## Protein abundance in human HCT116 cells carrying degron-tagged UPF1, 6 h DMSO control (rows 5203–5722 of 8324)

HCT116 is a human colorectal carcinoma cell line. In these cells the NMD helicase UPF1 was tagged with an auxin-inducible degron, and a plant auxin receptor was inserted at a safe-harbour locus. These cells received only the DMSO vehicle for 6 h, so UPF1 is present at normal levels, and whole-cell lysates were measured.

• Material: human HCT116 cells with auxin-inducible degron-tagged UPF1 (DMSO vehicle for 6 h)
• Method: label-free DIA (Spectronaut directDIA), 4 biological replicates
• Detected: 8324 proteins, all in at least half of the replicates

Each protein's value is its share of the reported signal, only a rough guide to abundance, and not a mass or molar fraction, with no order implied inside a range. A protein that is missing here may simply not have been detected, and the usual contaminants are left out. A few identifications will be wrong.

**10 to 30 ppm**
ABHD12 (Lysophosphatidylserine lipase ABHD12); ACAD10 (Acyl-CoA dehydrogenase family member 10); AGPAT3 (1-acyl-sn-glycerol-3-phosphate acyltransferase gamma); AKAP11 (A-kinase anchor protein 11); ANAPC10 (Anaphase-promoting complex subunit 10); ANGEL1 (Protein angel homolog 1); ANK2 (Ankyrin-2); ARAP2 (Arf-GAP with Rho-GAP domain, ANK repeat and PH domain-containing protein 2); ARHGAP11A (Rho GTPase-activating protein 11A).
ARRB1 (Beta-arrestin-1); BECN1 (Beclin-1); BLM (RecQ-like DNA helicase BLM); BOLA1 (BolA-like protein 1); BORCS6 (BLOC-1-related complex subunit 6); BRCA1 (Breast cancer type 1 susceptibility protein); BRD8 (Bromodomain-containing protein 8); BUB1B (Mitotic checkpoint serine/threonine-protein kinase BUB1 beta); C11orf54 (Ester hydrolase C11orf54).
C1orf198 (Uncharacterized protein C1orf198); CAAP1 (Caspase activity and apoptosis inhibitor 1); CCDC115; CCNB2 (G2/mitotic-specific cyclin-B2); CDA (Cytidine deaminase); CEP43 (Centrosomal protein 43); CIAO2A (Cytosolic iron-sulfur assembly component 2A); CIC (Protein capicua homolog); CKAP2 (Cytoskeleton-associated protein 2).
CLCN3 (H(+)/Cl(-) exchange transporter 3); CLSPN (Claspin); CNNM3 (Metal transporter CNNM3); CYFIP2 (Cytoplasmic FMR1-interacting protein 2); DCP1B (mRNA-decapping enzyme 1B); DDR1 (Epithelial discoidin domain-containing receptor 1); DESI2 (Deubiquitinase DESI2); DLGAP4 (Disks large-associated protein 4); DNMT3A (DNA (cytosine-5)-methyltransferase 3A).
DPH2 (2-(3-amino-3-carboxypropyl)histidine synthase subunit 2); DROSHA (Ribonuclease 3); DUSP4 (Dual specificity protein phosphatase 4); DYNC2I2 (Cytoplasmic dynein 2 intermediate chain 2); DYNLT1 (Dynein light chain Tctex-type 1); EEF1AKMT2 (EEF1A lysine methyltransferase 2); ELL (RNA polymerase II elongation factor ELL); ELMO2 (Engulfment and cell motility protein 2); ELP4 (Elongator complex protein 4).
EPHB4 (Ephrin type-B receptor 4); EPN3 (Epsin-3); ESS2 (Splicing factor ESS-2 homolog); EXTL2 (Exostosin-like 2); F3 (Tissue factor); FAM111A (Serine protease FAM111A); FAM32A (Protein FAM32A); FAM83G (Protein FAM83G); FAS (Tumor necrosis factor receptor superfamily member 6).
FGFR1OP2 (FGFR1 oncogene partner 2); FYCO1 (FYVE and coiled-coil domain-containing protein 1); FZD2 (Frizzled-2); GALNS (N-acetylgalactosamine-6-sulfatase); GHDC (GH3 domain-containing protein); GMPR (GMP reductase 1); GPAT3 (Glycerol-3-phosphate acyltransferase 3); GPR89A (Golgi pH regulator A); GPRC5C (G-protein coupled receptor family C group 5 member C).
HAUS7 (HAUS augmin-like complex subunit 7); HIRA (Protein HIRA); HOMER1 (Homer protein homolog 1); HOMEZ (Homeobox and leucine zipper protein Homez); ICA1 (Islet cell autoantigen 1); IDUA (Alpha-L-iduronidase); IGSF8 (Immunoglobulin superfamily member 8); ING1 (Inhibitor of growth protein 1); ITM2B (Integral membrane protein 2B).
JADE2 (E3 ubiquitin-protein ligase Jade-2); JADE3 (Protein Jade-3); KANSL3 (KAT8 regulatory NSL complex subunit 3); KCTD14 (BTB/POZ domain-containing protein KCTD14); KDELR3 (ER lumen protein-retaining receptor 3); KHDC4 (KH homology domain-containing protein 4); KLF16 (Krueppel-like factor 16); KLHDC10 (Kelch domain-containing protein 10); L3MBTL2 (Lethal(3)malignant brain tumor-like protein 2).
LARP1B (La-related protein 1B); LCORL (Ligand-dependent nuclear receptor corepressor-like protein); LDAF1 (Lipid droplet assembly factor 1); LENG1 (Leukocyte receptor cluster member 1); MAP7D3 (MAP7 domain-containing protein 3); MAPK13 (Mitogen-activated protein kinase 13); MAPKAPK3 (MAP kinase-activated protein kinase 3); MARCHF6 (E3 ubiquitin-protein ligase MARCHF6); MBD1 (Methyl-CpG-binding domain protein 1).
MBP (Myelin basic protein); MED6 (Mediator of RNA polymerase II transcription subunit 6); MED7 (Mediator of RNA polymerase II transcription subunit 7); METTL17 (Ribosome assembly protein METTL17, mitochondrial); MEX3B (RNA-binding protein MEX3B); MLYCD (Malonyl-CoA decarboxylase, mitochondrial); MOCS2 (Molybdopterin synthase catalytic subunit); MRE11 (Double-strand break repair protein MRE11); MTFMT (Methionyl-tRNA formyltransferase, mitochondrial).
MYO9B (Unconventional myosin-IXb); NAGPA (N-acetylglucosamine-1-phosphodiester alpha-N-acetylglucosaminidase); NDUFAF5 (Arginine-hydroxylase NDUFAF5, mitochondrial); NLRX1 (NLR family member X1); NMT2 (Glycylpeptide N-tetradecanoyltransferase 2); NOPCHAP1 (NOP protein chaperone 1); NRM (Nurim); NSD1 (Histone-lysine N-methyltransferase, H3 lysine-36 specific); NSMAF (Protein FAN).
ORMDL3 (ORM1-like protein 3); OTUD7B (OTU domain-containing protein 7B); PARP12 (Protein mono-ADP-ribosyltransferase PARP12); PBX2 (Pre-B-cell leukemia transcription factor 2); PC (Pyruvate carboxylase, mitochondrial); PDPK1 (3-phosphoinositide-dependent protein kinase 1); PDSS2 (All trans-polyprenyl-diphosphate synthase PDSS2); PFKFB2 (6-phosphofructo-2-kinase/fructose-2,6-bisphosphatase 2); PHF21A (PHD finger protein 21A).
PKP4 (Plakophilin-4); PLD6 (Mitochondrial cardiolipin hydrolase); POC5 (Centrosomal protein POC5); POLR3B (DNA-directed RNA polymerase III subunit RPC2); PPP1R16A (Protein phosphatase 1 regulatory subunit 16A); PRDM16 (Histone-lysine N-methyltransferase PRDM16); PRKCI (Protein kinase C iota type); PSEN1 (Presenilin-1); PTTG1 (Securin).
RABL2A (Rab-like protein 2A); RAD1 (Cell cycle checkpoint protein RAD1); RAD52 (DNA repair protein RAD52 homolog); RALGAPA2 (Ral GTPase-activating protein subunit alpha-2); RAMAC (RNA guanine-N7 methyltransferase activating subunit); RASAL2 (Ras GTPase-activating protein nGAP); RRAGC (Ras-related GTP-binding protein C); RRM2B (Ribonucleoside-diphosphate reductase subunit M2 B); RTN2 (Reticulon-2).
RTN4RL2 (Reticulon-4 receptor-like 2); RXRB (Retinoic acid receptor RXR-beta); S1PR3 (Sphingosine 1-phosphate receptor 3); SAMD4B (Protein Smaug homolog 2); SCFD2 (Sec1 family domain-containing protein 2); SGMS1 (Phosphatidylcholine:ceramide cholinephosphotransferase 1); SGSH (N-sulphoglucosamine sulphohydrolase); SIGIRR (Single Ig IL-1-related receptor); SLC18B1 (MFS-type transporter SLC18B1).
SLC1A3 (Excitatory amino acid transporter 1); SLC5A3 (Sodium/myo-inositol cotransporter); SLC9A6 (Sodium/hydrogen exchanger 6); SMAD3 (Mothers against decapentaplegic homolog 3); SMAD5 (Mothers against decapentaplegic homolog 5); SMYD3 (Histone-lysine N-methyltransferase SMYD3); SNX18 (Sorting nexin-18); SORL1 (Sortilin-related receptor); SPDL1 (Protein Spindly).
SSNA1 (Microtubule nucleation factor SSNA1); SSX2IP (Afadin- and alpha-actinin-binding protein); STK25 (Serine/threonine-protein kinase 25); STK36 (Serine/threonine-protein kinase 36); STXBP1 (Syntaxin-binding protein 1); STXBP4 (Syntaxin-binding protein 4); TAB2 (TGF-beta-activated kinase 1 and MAP3K7-binding protein 2); TADA1 (Transcriptional adapter 1); TAOK2 (Serine/threonine-protein kinase TAO2).
TEX30 (Testis-expressed protein 30); TMEM168 (Transmembrane protein 168); TMEM65 (Transmembrane protein 65); TNFAIP1 (BTB/POZ domain-containing adapter for CUL3-mediated RhoA degradation protein 2); TPRN (Taperin); TRIM39-RPP21; TRMT61B (tRNA (adenine(58)-N(1))-methyltransferase, mitochondrial); TTC17 (Tetratricopeptide repeat protein 17); TUBGCP4 (Gamma-tubulin complex component 4).
TUSC2 (Tumor suppressor candidate 2); UBAC1 (Ubiquitin-associated domain-containing protein 1); UBAP1 (Ubiquitin-associated protein 1); UBASH3B (Ubiquitin-associated and SH3 domain-containing protein B); UBR2 (E3 ubiquitin-protein ligase UBR2); UBTD2 (Ubiquitin domain-containing protein 2); VPS11 (Vacuolar protein sorting-associated protein 11 homolog); VPS13C (Intermembrane lipid transfer protein VPS13C); WDR73 (Integrator complex assembly factor WDR73).
ZBTB11 (Zinc finger and BTB domain-containing protein 11); ZBTB8OS (Protein archease); ZDHHC17 (Palmitoyltransferase ZDHHC17).

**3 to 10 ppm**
A0A2R8YCV2 (Uncharacterized protein); ABCB8 (Mitochondrial potassium channel ATP-binding subunit); ABCD1 (ATP-binding cassette sub-family D member 1); ABHD17B (Alpha/beta hydrolase domain-containing protein 17B); ACAA2 (3-ketoacyl-CoA thiolase, mitochondrial); ACBD6 (Acyl-CoA-binding domain-containing protein 6); ACP6 (Lysophosphatidic acid phosphatase type 6); ACSS2 (Acetyl-coenzyme A synthetase, cytoplasmic); AFAP1 (Actin filament-associated protein 1); AHCYL2 (Adenosylhomocysteinase 3); AKAP13 (A-kinase anchor protein 13); AKT2 (RAC-beta serine/threonine-protein kinase); ALDH3B1 (Aldehyde dehydrogenase family 3 member B1); ALKBH4 (Alpha-ketoglutarate-dependent dioxygenase alkB homolog 4); AMBRA1 (Activating molecule in BECN1-regulated autophagy protein 1); ANAPC11 (Anaphase-promoting complex subunit 11); ANKS1A (Ankyrin repeat and SAM domain-containing protein 1A); APPL1 (DCC-interacting protein 13-alpha); ARAP1 (Arf-GAP with Rho-GAP domain, ANK repeat and PH domain-containing protein 1); ARFGEF1 (Brefeldin A-inhibited guanine nucleotide-exchange protein 1); ARHGEF11 (Rho guanine nucleotide exchange factor 11); ARHGEF12 (Rho guanine nucleotide exchange factor 12); ARHGEF5 (Rho guanine nucleotide exchange factor 5); ARID4B (AT-rich interactive domain-containing protein 4B).
ARL15 (ADP-ribosylation factor-like protein 15); ARMH3 (Armadillo-like helical domain-containing protein 3); ARRDC1 (Arrestin domain-containing protein 1); ASRGL1 (Isoaspartyl peptidase/L-asparaginase); ATF1 (Cyclic AMP-dependent transcription factor ATF-1); ATF7 (Cyclic AMP-dependent transcription factor ATF-7); ATP2B2 (Plasma membrane calcium-transporting ATPase 2); ATXN3 (Ataxin-3); BCAS3 (BCAS3 microtubule associated cell migration factor); BCL9 (B-cell CLL/lymphoma 9 protein); BEND3 (BEN domain-containing protein 3); BIN3 (Bridging integrator 3); BLOC1S1 (Biogenesis of lysosome-related organelles complex 1 subunit 1); BNIP2 (BCL2/adenovirus E1B 19 kDa protein-interacting protein 2); BRMS1 (Breast cancer metastasis-suppressor 1); BRWD1 (Bromodomain and WD repeat-containing protein 1); BTD (Biotinidase); C17orf49 (Chromosome 17 open reading frame 49); C1orf109; C1orf174 (UPF0688 protein C1orf174); C6orf120 (UPF0669 protein C6orf120); C6orf47 (Uncharacterized protein C6orf47); CASKIN2 (Caskin-2); CBX7 (Chromobox protein homolog 7).
CCDC32 (Coiled-coil domain-containing protein 32); CCDC82 (Coiled-coil domain-containing protein 82); CCNC (Cyclin-C); CCNL1 (Cyclin-L1); CCNL2 (Cyclin-L2); CCNQ (Cyclin-Q); CCNY (Cyclin-Y); CD82 (CD82 antigen); CDC6 (Cell division control protein 6 homolog); CDCA7 (Cell division cycle-associated protein 7); CDK5RAP2 (CDK5 regulatory subunit-associated protein 2); CDPF1 (Cysteine-rich DPF motif domain-containing protein 1); CDS1 (Phosphatidate cytidylyltransferase 1); CENPQ (Centromere protein Q); CEP170B (Centrosomal protein of 170 kDa protein B); CFAP92 (Uncharacterized protein CFAP92); CHAC2 (Glutathione-specific gamma-glutamylcyclotransferase 2); CHD8 (Chromodomain-helicase-DNA-binding protein 8); CIZ1 (Cip1-interacting zinc finger protein); CLEC16A (Protein CLEC16A); CNNM2 (Metal transporter CNNM2); COMMD5 (COMM domain-containing protein 5); COMTD1 (Catechol O-methyltransferase domain-containing protein 1); CPPED1 (Serine/threonine-protein phosphatase CPPED1).
CRBN (Protein cereblon); CTSH (Pro-cathepsin H); CTSV (Cathepsin L2); CUX1 (Homeobox protein cut-like 1); CWC25 (Pre-mRNA-splicing factor CWC25 homolog); CYB561 (Transmembrane ascorbate-dependent reductase CYB561); CYBRD1 (Plasma membrane ascorbate-dependent reductase CYBRD1); CYP51A1 (Lanosterol 14-alpha demethylase); CYTH1 (Cytohesin-1); DAGLB (Diacylglycerol lipase-beta); DCAF6 (DDB1- and CUL4-associated factor 6); DENND4C (DENN domain-containing protein 4C); DGAT1 (Diacylglycerol O-acyltransferase 1); DGUOK (Deoxyguanosine kinase, mitochondrial); DHDDS (Dehydrodolichyl diphosphate synthase complex subunit DHDDS); DNAH1 (Dynein axonemal heavy chain 1); DNAJC30 (DnaJ homolog subfamily C member 30, mitochondrial); DTNA (Dystrobrevin alpha); EGLN1 (Egl nine homolog 1); EHBP1 (EH domain-binding protein 1); EHBP1L1 (EH domain-binding protein 1-like protein 1); EMSY (BRCA2-interacting transcriptional repressor EMSY); ENSG00000285976; ERAP1 (Endoplasmic reticulum aminopeptidase 1).
ERCC1 (DNA excision repair protein ERCC-1); ERCC6 (Chimeric ERCC6-PGBD3 protein); ESPL1 (Separin); F8 (Coagulation factor VIII); FAAP100 (Fanconi anemia core complex-associated protein 100); FADD (FAS-associated death domain protein); FAM124B (Protein FAM124B); FAM184B (Protein FAM184B); FAM210A (Protein FAM210A); FAM83F (Protein FAM83F); FAM89A (Protein FAM89A); FANCG (Fanconi anemia group G protein); FASTKD3 (FAST kinase domain-containing protein 3, mitochondrial); FBXO21 (F-box only protein 21); FBXO3 (F-box only protein 3); FBXW11 (F-box/WD repeat-containing protein 11); FER (Tyrosine-protein kinase Fer); FHIP2A (FHF complex subunit HOOK interacting protein 2A); FHL3 (Four and a half LIM domains protein 3); FUT11 (GDP-fucose protein O-fucosyltransferase 4); FXYD3 (FXYD domain-containing ion transport regulator 3); GDE1 (Glycerophosphodiester phosphodiesterase 1); GNE (Bifunctional UDP-N-acetylglucosamine 2-epimerase/N-acetylmannosamine kinase); GOLGA1 (Golgin subfamily A member 1).
GRIPAP1 (GRIP1-associated protein 1); GRK6 (G protein-coupled receptor kinase 6); GTPBP6 (Putative GTP-binding protein 6); GZF1 (GDNF-inducible zinc finger protein 1); H1-5 (Histone H1.5); H3-3B (Histone H3); HAUS1 (HAUS augmin-like complex subunit 1); HDAC6 (Protein deacetylase HDAC6); HELZ (Probable helicase with zinc finger domain); IFRD2 (Interferon-related developmental regulator 2); IFT74 (Intraflagellar transport protein 74 homolog); IGSF3 (Immunoglobulin superfamily member 3); IL17RA (Interleukin-17 receptor A); ING4 (Inhibitor of growth protein 4); INO80 (Chromatin-remodeling ATPase INO80); INPP5B (Type II inositol 1,4,5-trisphosphate 5-phosphatase); INPP5K (Inositol polyphosphate 5-phosphatase K); INPPL1 (Phosphatidylinositol 3,4,5-trisphosphate 5-phosphatase 2); IRAK1 (Interleukin-1 receptor-associated kinase 1); ITSN1 (Intersectin-1); JAG2 (Protein jagged-2); JPH1 (Junctophilin-1); JUN (Transcription factor Jun); KANK2 (KN motif and ankyrin repeat domain-containing protein 2).
KATNB1 (Katanin p80 WD40 repeat-containing subunit B1); KCMF1 (E3 ubiquitin-protein ligase KCMF1); KCTD10 (BTB/POZ domain-containing adapter for CUL3-mediated RhoA degradation protein 3); KDELR1 (ER lumen protein-retaining receptor 1); KIF15 (Kinesin-like protein KIF15); KLHL42 (Kelch-like protein 42); KLHL9 (Kelch-like protein 9); KNL1 (Outer kinetochore KNL1 complex subunit KNL1); KNTC1 (Kinetochore-associated protein 1); KRT20 (Keratin, type I cytoskeletal 20); KRTCAP3 (Keratinocyte-associated protein 3); L1CAM (Neural cell adhesion molecule L1); LACTB (Serine beta-lactamase-like protein LACTB, mitochondrial); LAGE3 (EKC/KEOPS complex subunit LAGE3); LRCH1 (Leucine-rich repeat and calponin homology domain-containing protein 1); LRIF1 (Ligand-dependent nuclear receptor-interacting factor 1); LRP8 (Low-density lipoprotein receptor-related protein 8); LRRC20 (Leucine-rich repeat-containing protein 20); LRRC41 (Leucine-rich repeat-containing protein 41); LRSAM1 (E3 ubiquitin-protein ligase LRSAM1); LZTS2 (Leucine zipper putative tumor suppressor 2); MACF1 (Microtubule-actin cross-linking factor 1, isoforms 6/7); MAGED1 (Melanoma-associated antigen D1); MAN1A2 (Mannosyl-oligosaccharide 1,2-alpha-mannosidase IB).
MAP2 (Microtubule-associated protein 2); MAPK8 (Mitogen-activated protein kinase 8); MCM10 (Protein MCM10 homolog); MCRS1 (Microspherule protein 1); MDK (Midkine); MEAK7 (MTOR-associated protein MEAK7); MED13 (Mediator of RNA polymerase II transcription subunit 13); MED28 (Mediator of RNA polymerase II transcription subunit 28); MED8 (Mediator of RNA polymerase II transcription subunit 8); MGAT1 (Alpha-1,3-mannosyl-glycoprotein 2-beta-N-acetylglucosaminyltransferase); MGMT (Methylated-DNA--protein-cysteine methyltransferase); MGRN1 (E3 ubiquitin-protein ligase MGRN1); MICALL2 (MICAL-like protein 2); MIDEAS (Mitotic deacetylase-associated SANT domain protein); MIS18BP1 (Mis18-binding protein 1); MOCS3 (Adenylyltransferase and sulfurtransferase MOCS3); MON2 (Protein MON2 homolog); MOSPD2 (Motile sperm domain-containing protein 2); MROH1 (Maestro heat-like repeat-containing protein family member 1); MSI1 (RNA-binding protein Musashi homolog 1); MSL2 (E3 ubiquitin-protein ligase MSL2); MTCL1 (Microtubule cross-linking factor 1); MTERF1 (Transcription termination factor 1, mitochondrial); MTG1 (Mitochondrial ribosome-associated GTPase 1).
MYD88 (Myeloid differentiation primary response protein MyD88); MYO19 (Unconventional myosin-XIX); NBEAL2 (Neurobeachin-like protein 2); NCK2 (Cytoplasmic protein NCK2); NCOA3 (Nuclear receptor coactivator 3); NDRG2 (Protein NDRG2); NEDD4 (E3 ubiquitin-protein ligase NEDD4); NFRKB (Nuclear factor related to kappa-B-binding protein); NIBAN1 (Protein Niban 1); NIPA1 (Magnesium transporter NIPA1); NOCT (Nocturnin); NOTCH4 (Neurogenic locus notch homolog protein 4); NPM1P39; NSD3 (Histone-lysine N-methyltransferase NSD3); OSBPL11 (Oxysterol-binding protein-related protein 11); OSBPL5 (Oxysterol-binding protein-related protein 5); OXNAD1 (Oxidoreductase NAD-binding domain-containing protein 1); PAAF1 (Proteasomal ATPase-associated factor 1); PAFAH2 (Platelet-activating factor acetylhydrolase 2, cytoplasmic); PANK2 (Pantothenate kinase 2, mitochondrial); PASK (PAS domain-containing serine/threonine-protein kinase); PATL1 (Protein PAT1 homolog 1); PCBP4 (Poly(rC)-binding protein 4); PCDH1 (Protocadherin-1).
PDK3 ([Pyruvate dehydrogenase (acetyl-transferring)] kinase isozyme 3, mitochondrial); PGM5 (Phosphoglucomutase-like protein 5); PIAS1 (E3 SUMO-protein ligase PIAS1); PLCH1 (1-phosphatidylinositol 4,5-bisphosphate phosphodiesterase eta-1); PLEKHF2 (Pleckstrin homology domain-containing family F member 2); POLB (DNA polymerase beta); POLR3K (DNA-directed RNA polymerase III subunit RPC10); POTEJ (POTE ankyrin domain family member J); PPP3CB (Serine/threonine-protein phosphatase 2B catalytic subunit beta isoform); PPRC1 (Peroxisome proliferator-activated receptor gamma coactivator-related protein 1); PRELID3B (PRELI domain containing protein 3B); PRKRIP1 (PRKR-interacting protein 1); PRPF18 (Pre-mRNA-splicing factor 18); PWWP3A (PWWP domain-containing DNA repair factor 3A); QRICH1 (Transcriptional regulator QRICH1); RAB11FIP5 (Rab11 family-interacting protein 5); RAB29 (Ras-related protein Rab-7L1); RAB2B (Ras-related protein Rab-2B); RAB4B (Ras-related protein Rab-4B); RAD51C (DNA repair protein RAD51 homolog 3); RAVER2 (Ribonucleoprotein PTB-binding 2); RBMXL1 (RNA binding motif protein, X-linked-like-1); RBSN (Rabenosyn-5); RHBDD1 (Rhomboid-related protein 4).
RHPN2 (Rhophilin-2); RMC1 (Regulator of MON1-CCZ1 complex); RNASEH2B (Ribonuclease H2 subunit B); RNF113A (E3 ubiquitin-protein ligase RNF113A); RNF138 (E3 ubiquitin-protein ligase RNF138); RNF14 (E3 ubiquitin-protein ligase RNF14); RNF169 (E3 ubiquitin-protein ligase RNF169); RNF220 (E3 ubiquitin-protein ligase RNF220); RNF31 (E3 ubiquitin-protein ligase RNF31); RP9 (Retinitis pigmentosa 9 protein); RPS6KA4 (Ribosomal protein S6 kinase alpha-4); RPS6KA5 (Ribosomal protein S6 kinase alpha-5); RTTN (Rotatin); RWDD1 (RWD domain-containing protein 1); SAC3D1 (SAC3 domain-containing protein 1); SCAI (Protein SCAI); SDHAF4 (Succinate dehydrogenase assembly factor 4, mitochondrial); SEC22A (Vesicle-trafficking protein SEC22a); SEMA3A (Semaphorin-3A); SEMA4G (Semaphorin-4G); SERINC3 (Serine incorporator 3); SH3RF1 (E3 ubiquitin-protein ligase SH3RF1); SIKE1 (Suppressor of IKBKE 1); SIN3B (Paired amphipathic helix protein Sin3b).
SIRT1 (NAD-dependent protein deacetylase sirtuin-1); SLC11A2 (Natural resistance-associated macrophage protein 2); SLC1A4 (Neutral amino acid transporter A); SLC25A40 (Mitochondrial glutathione transporter SLC25A40); SLC35F2 (Solute carrier family 35 member F2); SLC7A6 (Y+L amino acid transporter 2); SMURF1 (E3 ubiquitin-protein ligase SMURF1); SOWAHC (Ankyrin repeat domain-containing protein SOWAHC); SPAG1 (Sperm-associated antigen 1); SPRED2 (Sprouty-related, EVH1 domain-containing protein 2); SPTBN2 (Spectrin beta chain, non-erythrocytic 2); SS18 (Protein SSXT); SSBP3 (Single-stranded DNA-binding protein 3); STK10 (Serine/threonine-protein kinase 10); STK11 (Serine/threonine-protein kinase STK11); TANGO6 (Transport and Golgi organization protein 6 homolog); TBC1D10A (TBC1 domain family member 10A); TBC1D20 (TBC1 domain family member 20); TCF12 (Transcription factor 12); TDRD3 (Tudor domain-containing protein 3); TFAP4 (Transcription factor AP-4); THADA (tRNA (32-2'-O)-methyltransferase regulator THADA); THAP12 (52 kDa repressor of the inhibitor of the protein kinase); TM2D3 (TM2 domain-containing protein 3).
TMEM104 (Transmembrane protein 104); TMEM115 (Transmembrane protein 115); TMEM177 (Transmembrane protein 177); TMEM222 (Transmembrane protein 222); TMEM63B (Mechanosensitive cation channel TMEM63B); TNK1 (Non-receptor tyrosine-protein kinase TNK1); TOLLIP (Toll-interacting protein); TOM1L2 (TOM1-like protein 2); TOP3A (DNA topoisomerase 3-alpha); TOP3B (DNA topoisomerase 3-beta-1); TOPBP1 (DNA topoisomerase 2-binding protein 1); TP53I3 (Quinone oxidoreductase PIG3); TRNAU1AP (tRNA selenocysteine 1-associated protein 1); TRPC4AP (Short transient receptor potential channel 4-associated protein); TRPM4 (Transient receptor potential cation channel subfamily M member 4); TSC22D2 (TSC22 domain family protein 2); TTF2 (Transcription termination factor 2); UAP1L1 (UDP-N-acetylhexosamine pyrophosphorylase-like protein 1); UBE2E2 (Ubiquitin-conjugating enzyme E2 E2); UBE2L6 (Ubiquitin/ISG15-conjugating enzyme E2 L6); UBE2Q1 (Ubiquitin-conjugating enzyme E2 Q1); UGCG (Ceramide glucosyltransferase); ULBP3 (UL16-binding protein 3); USP32 (Ubiquitin carboxyl-terminal hydrolase 32).
USP4 (Ubiquitin carboxyl-terminal hydrolase 4); USP6NL (USP6 N-terminal-like protein); VIPAS39 (Spermatogenesis-defective protein 39 homolog); VPS33A (Vacuolar protein sorting-associated protein 33A); VPS37C (Vacuolar protein sorting-associated protein 37C); VPS39 (Vam6/Vps39-like protein); VPS53 (Vacuolar protein sorting-associated protein 53 homolog); VRK3 (Serine/threonine-protein kinase VRK3); WARS2 (Tryptophan--tRNA ligase, mitochondrial); WIPI2 (WD repeat domain phosphoinositide-interacting protein 2); WRAP73 (WD repeat-containing protein WRAP73); XIAP (E3 ubiquitin-protein ligase XIAP); XPO6 (Exportin-6); XRCC3 (DNA repair protein XRCC3); YEATS2 (YEATS domain-containing protein 2); ZBTB10 (Zinc finger and BTB domain-containing protein 10); ZBTB2 (Zinc finger and BTB domain-containing protein 2); ZC2HC1A (Zinc finger C2HC domain-containing protein 1A); ZCCHC3 (Zinc finger CCHC domain-containing protein 3); ZCCHC4 (rRNA N(6)-adenosine-methyltransferase ZCCHC4); ZMIZ1 (Zinc finger MIZ domain-containing protein 1); ZNF195 (Zinc finger protein 195); ZNF385B (Zinc finger protein 385B); ZNF48 (Zinc finger protein 48).
ZNF689.